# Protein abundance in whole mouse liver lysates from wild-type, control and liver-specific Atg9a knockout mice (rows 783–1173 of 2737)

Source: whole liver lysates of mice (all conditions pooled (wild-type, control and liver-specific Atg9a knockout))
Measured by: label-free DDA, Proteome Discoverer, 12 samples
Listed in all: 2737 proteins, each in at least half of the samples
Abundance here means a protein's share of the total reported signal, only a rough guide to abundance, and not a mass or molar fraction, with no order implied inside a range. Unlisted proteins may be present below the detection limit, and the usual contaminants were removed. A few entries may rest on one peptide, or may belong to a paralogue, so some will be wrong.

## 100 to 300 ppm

| Symbol | Accession |
| --- | --- |
| Ahsg | P29699 |
| Atl3 | Q91YH5 |
| Atp5mg | Q9CPQ8 |
| Erp44 | Q9D1Q6 |
| Psmb8 | P28063 |
| Psmc6 | P62334 |
| Rps10 | P63325 |
| Sub1 | P11031 |
| Usp14 | Q9JMA1 |

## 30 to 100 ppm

| Gene | Protein id |
| --- | --- |
| A1cf | Q5YD48 |
| Abca6 | Q8K441 |
| Abcb7 | Q61102 |
| Abcc2 | Q8VI47 |
| Abcf1 | Q6P542 |
| Acacb | E9Q4Z2 |
| Acbd5 | Q5XG73 |
| Acot13 | Q9CQR4 |
| Acp1 | Q9D358 |
| Acsm3 | Q3UNX5 |
| Acss3 | Q14DH7 |
| Acta1 | P68134 |
| Actb | P60710 |
| Actn1 | Q7TPR4 |
| Adsl | P54822 |
| Adss2 | P46664 |
| Afg3l2 | Q8JZQ2 |
| Ahsa1 | Q8BK64 |
| Aimp1 | P31230 |
| Ak4 | Q9WUR9 |
| Akr1b1 | P45376 |
| Amt | Q8CFA2 |
| Anxa2 | P07356 |
| Ap1g1 | P22892 |
| Ap2b1 | Q9DBG3 |
| Ap2m1 | P84091 |
| Apoa4 | P06728 |
| Apool | Q78IK4 |
| Aqp1 | Q02013 |
| Arpc1b | Q9WV32 |
| Arpc4 | P59999 |
| As3mt | Q91WU5 |
| Asgr2 | P24721 |
| Aspg | A0JNU3 |
| Atg3 | Q9CPX6 |
| Atg7 | Q9D906 |
| Atl2 | Q6PA06 |
| Atox1 | O08997 |
| Atp1b1 | P14094 |
| Atp5me | Q06185 |
| Atp5mj | P56379 |
| Atp5mk | Q78IK2 |
| Atp5pf | P97450 |
| Atp6v0d1 | P51863 |
| Atp6v1b2 | P62814 |
| Auh | Q9JLZ3 |
| Bcl2l13 | P59017 |
| Bsg | P18572 |
| Bzw1 | Q9CQC6 |
| C1qbp | O35658 |
| C4b | P01029 |
| Ca5a | P23589 |
| Capn1 | O35350 |
| Capn2 | O08529 |
| Caprin1 | Q60865 |
| Capza2 | P47754 |
| Capzb | P47757 |
| Cars1 | Q9ER72 |
| Cbr4 | Q91VT4 |
| Cdc37 | Q61081 |
| Cdc42 | P60766 |
| Cers2 | Q924Z4 |
| Ces1e | Q64176 |
| Cfh | P06909 |
| Chchd3 | Q9CRB9 |
| Chordc1 | Q9D1P4 |
| Clec4f | P70194 |
| Clic4 | Q9QYB1 |
| Clpp | O88696 |
| Clpx | Q9JHS4 |
| Clu | Q06890 |
| Clybl | Q8R4N0 |
| Cnpy2 | Q9QXT0 |
| Cops2 | P61202 |
| Cops4 | O88544 |
| Coq6 | Q8R1S0 |
| Cox6a1 | P43024 |
| Cox7a2 | P48771 |
| Cp | Q61147 |
| Cpne3 | Q8BT60 |
| Cpq | Q9WVJ3 |
| Cse1l | Q9ERK4 |
| Cstb | Q62426 |
| Ctnna1 | P26231 |
| Ctsc | P97821 |
| Ctsz | Q9WUU7 |
| Cul1 | Q9WTX6 |
| Cul4a | Q3TCH7 |
| Cyp2a4 | P15392 |
| Cyp2b10 | P12791 |
| Cyp2b9 | P12790 |
| Cyp2d11 | P24457 |
| Cyp4a12a | Q91WL5 |
| Cyp4a14 | O35728 |
| Cyp51a1 | Q8K0C4 |
| Cyp8b1 | O88962 |
| Dctn2 | Q99KJ8 |
| Ddx39b | Q9Z1N5 |
| Ddx5 | Q61656 |
| Dhcr24 | Q8VCH6 |
| Dhfr | P00375 |
| Dhtkd1 | A2ATU0 |
| Dnaja2 | Q9QYJ0 |
| Dnajb11 | Q99KV1 |
| Dnajc11 | Q5U458 |
| Dnajc3 | Q91YW3 |
| Dnm2 | P39054 |
| Dpysl2 | O08553 |
| Ebp | P70245 |
| Echdc1 | Q9D9V3 |
| Echdc3 | Q9D7J9 |
| Eea1 | Q8BL66 |
| Eefsec | Q9JHW4 |
| Ehd1 | Q9WVK4 |
| Ehd3 | Q9QXY6 |
| Eif2s1 | Q6ZWX6 |
| Eif3h | Q91WK2 |
| Eif3i | Q9QZD9 |
| Eif3j1 | Q3UGC7 |
| Eif3m | Q99JX4 |
| Eif4a2 | P10630 |
| Eif5 | P59325 |
| Fabp5 | Q05816 |
| Fahd1 | Q8R0F8 |
| Fam136a | Q9CR98 |
| Farsb | Q9WUA2 |
| Fdxr | Q61578 |
| Fermt2 | Q8CIB5 |
| Flna | Q8BTM8 |
| Fn1 | P11276 |
| G3bp1 | P97855 |
| Gamt | O35969 |
| Gars1 | Q9CZD3 |
| Gart | Q64737 |
| Gchfr | P99025 |
| Gck | P52792 |
| Gclm | O09172 |
| Gda | Q9R111 |
| Gdi1 | P50396 |
| Gfm1 | Q8K0D5 |
| Glrx3 | Q9CQM9 |
| Gmppb | Q8BTZ7 |
| Gmps | Q3THK7 |
| Golim4 | Q8BXA1 |
| Gorasp2 | Q99JX3 |
| Gpam | Q61586 |
| Gpd1l | Q3ULJ0 |
| Gphn | Q8BUV3 |
| Gps1 | Q99LD4 |
| Gpx4 | O70325 |
| Grpel1 | Q99LP6 |
| Gstm4 | Q8R5I6 |
| Gstm6 | O35660 |
| Gstm7 | Q80W21 |
| H2-D1 | P01899 |
| Hacd3 | Q8K2C9 |
| Hars1 | Q61035 |
| Hdgf | P51859 |
| Hdhd3 | Q9CYW4 |
| Hm13 | Q9D8V0 |
| Hnrnpa3 | Q8BG05 |
| Hnrnpab | Q99020 |
| Hnrnpd | Q60668 |
| Hnrnpf | Q9Z2X1 |
| Hpgd | Q8VCC1 |
| Hprt1 | P00493 |
| Hsd17b11 | Q9EQ06 |
| Hspa4l | P48722 |
| Hspg2 | Q05793 |
| Htatip2 | Q9Z2G9 |
| Hykk | Q5U5V2 |
| Idh3g | P70404 |
| Igkc | P01837 |
| Impdh2 | P24547 |
| Ipo7 | Q9EPL8 |
| Irgm1 | Q60766 |
| Isg15 | Q64339 |
| Isoc1 | Q91V64 |
| Itgb1 | P09055 |
| Itih1 | Q61702 |
| Itih2 | Q61703 |
| Itpa | Q9D892 |
| Kif5b | Q61768 |
| Kng1 | O08677 |
| L2hgdh | Q91YP0 |
| Lactb | Q9EP89 |
| Lamp1 | P11438 |
| Lars1 | Q8BMJ2 |
| Lasp1 | Q61792 |
| Lipa | Q9Z0M5 |
| Lman2 | Q9DBH5 |
| Lonp2 | Q9DBN5 |
| Lrrc59 | Q922Q8 |
| M6pr | P24668 |
| Man1a1 | P45700 |
| Man2b1 | O09159 |
| Map4 | P27546 |
| Mecr | Q9DCS3 |
| Mia2 | Q91ZV0 |
| Mia3 | Q8BI84 |
| Mocos | Q14CH1 |
| Mrc1 | Q61830 |
| mt-Co3 | P00416 |
| Mtatp8 | P03930 |
| Mtco1 | P00397 |
| Mtnd4 | P03911 |
| Mtnd5 | P03921 |
| Mup1 | P11588 |
| Mup3 | P04939 |
| Myl6 | Q60605 |
| Nat8f1 | Q9JIZ0 |
| Nat8f2 | Q8CHQ9 |
| Naxd | Q9CZ42 |
| Naxe | Q8K4Z3 |
| Ndufa12 | Q7TMF3 |
| Ndufa13 | Q9ERS2 |
| Ndufa5 | Q9CPP6 |
| Ndufa8 | Q9DCJ5 |
| Ndufb10 | Q9DCS9 |
| Ndufb4 | Q9CQC7 |
| Ndufb5 | Q9CQH3 |
| Ndufs7 | Q9DC70 |
| Ndufv2 | Q9D6J6 |
| Nedd4 | P46935 |
| Nipsnap3b | Q9CQE1 |
| Npepps | Q11011 |
| Nploc4 | P60670 |
| Npm1 | Q61937 |
| Nsf | P46460 |
| Nsfl1c | Q9CZ44 |
| Nudc | O35685 |
| Nudt12 | Q9DCN1 |
| Otub1 | Q7TQI3 |
| Oxsm | Q9D404 |
| Oxsr1 | Q6P9R2 |
| Pafah2 | Q8VDG7 |
| Parp9 | Q8CAS9 |
| Pdhx | Q8BKZ9 |
| Pdxdc1 | Q99K01 |
| Pdzk1 | Q9JIL4 |
| Pepd | Q11136 |
| Pex5 | O09012 |
| Pfkfb1 | P70266 |
| Pgm2 | Q7TSV4 |
| Pgm3 | Q9CYR6 |
| Picalm | Q7M6Y3 |
| Pigr | O70570 |
| Pitrm1 | Q8K411 |
| Plaa | P27612 |
| Plg | P20918 |
| Plin3 | Q9DBG5 |
| Plpbp | Q9Z2Y8 |
| Pmm2 | Q9Z2M7 |
| Pnpo | Q91XF0 |
| Pon3 | Q62087 |
| Ppa2 | Q91VM9 |
| Ppid | Q9CR16 |
| Ppm1a | P49443 |
| Ppm1b | P36993 |
| Ppp1r7 | Q3UM45 |
| Prex1 | Q69ZK0 |
| Prkar2a | P12367 |
| Prps1 | Q9D7G0 |
| Prpsap1 | Q9D0M1 |
| Prrc1 | Q3UPH1 |
| Psmb4 | P99026 |
| Psmb5 | O55234 |
| Psmd14 | O35593 |
| Psmd5 | Q8BJY1 |
| Psmd8 | Q9CX56 |
| Ptbp1 | P17225 |
| Ptcd3 | Q14C51 |
| Ptges3 | Q9R0Q7 |
| Ptgr2 | Q8VDQ1 |
| Ptms | Q9D0J8 |
| Pura | P42669 |
| Pxmp2 | P42925 |
| Rab14 | Q91V41 |
| Rab18 | P35293 |
| Rab1a | P62821 |
| Rab7a | P51150 |
| Rdh11 | Q9QYF1 |
| Rdh16 | O54909 |
| Retsat | Q64FW2 |
| Rhoa | Q9QUI0 |
| Rigi | Q6Q899 |
| Rmdn1 | Q9DCV4 |
| Rmdn2 | Q8BSE0 |
| Rmdn3 | Q3UJU9 |
| Rpl11 | Q9CXW4 |
| Rpl18a | P62717 |
| Rpl19 | P84099 |
| Rpl21 | O09167 |
| Rpl24 | Q8BP67 |
| Rpl26 | P61255 |
| Rpl27a | P14115 |
| Rpl28 | P41105 |
| Rpl29 | P47915 |
| Rpl30 | P62889 |
| Rpl31 | P62900 |
| Rpl35 | Q6ZWV7 |
| Rpl38 | Q9JJI8 |
| Rpl9 | P51410 |
| Rplp1 | P47955 |
| Rps12 | P63323 |
| Rps15 | P62843 |
| Rps17 | P63276 |
| Rps24 | P62849 |
| Rps26 | P62855 |
| Rps28 | P62858 |
| Rtn4 | Q99P72 |
| Samm50 | Q8BGH2 |
| Scarb2 | O35114 |
| Scd1 | P13516 |
| Scfd1 | Q8BRF7 |
| Scly | Q9JLI6 |
| Scrn3 | Q3TMH2 |
| Sec61a1 | P61620 |
| Septin2 | P42208 |
| Septin7 | O55131 |
| Septin9 | Q80UG5 |
| Serpina1e | Q00898 |
| Serpina3m | Q03734 |
| Serpinb1a | Q9D154 |
| Serping1 | P97290 |
| Slc10a1 | O08705 |
| Slc16a1 | P53986 |
| Slc25a12 | Q8BH59 |
| Slc38a3 | Q9DCP2 |
| Slc8a1 | P70414 |
| Slco1a1 | Q9QXZ6 |
| Snx2 | Q9CWK8 |
| Srm | Q64674 |
| Srp68 | Q8BMA6 |
| Srpra | Q9DBG7 |
| Stat1 | P42225 |
| Stoml2 | Q99JB2 |
| Strap | Q9Z1Z2 |
| Stt3a | P46978 |
| Sult2a1 | P52843 |
| Sult3a1 | O35403 |
| Surf4 | Q64310 |
| Syncrip | Q7TMK9 |
| Tdo2 | P48776 |
| Timm44 | O35857 |
| Tm9sf2 | P58021 |
| Tm9sf3 | Q9ET30 |
| Tm9sf4 | Q8BH24 |
| Tmed10 | Q9D1D4 |
| Tmem135 | Q9CYV5 |
| Tmem14c | Q9CQN6 |
| Tor1aip2 | Q8BYU6 |
| Tp53bp1 | P70399 |
| Tpp1 | O89023 |
| Tubb2a | Q7TMM9 |
| Tubb5 | P99024 |
| Twf1 | Q91YR1 |
| Txndc5 | Q91W90 |
| Txnrd2 | Q9JLT4 |
| Ube2n | P61089 |
| Ube3a | O08759 |
| Ubr4 | A2AN08 |
| Ugt3a1 | Q3UP75 |
| Upb1 | Q8VC97 |
| Upf1 | Q9EPU0 |
| Uqcr10 | Q8R1I1 |
| Uqcrh | P99028 |
| Urad | Q283N4 |
| Urod | P70697 |
| Usp9x | P70398 |
| Vapa | Q9WV55 |
| Vcpip1 | Q8CDG3 |
| Vps26a | P40336 |
| Vps4b | P46467 |
| Vwa5a | Q99KC8 |
| Xpo1 | Q6P5F9 |
| Xpo7 | Q9EPK7 |
| Yars1 | Q91WQ3 |
| Ybx1 | P62960 |
| Ywhab | Q9CQV8 |
| Ywhah | P68510 |
| Ywhaq | P68254 |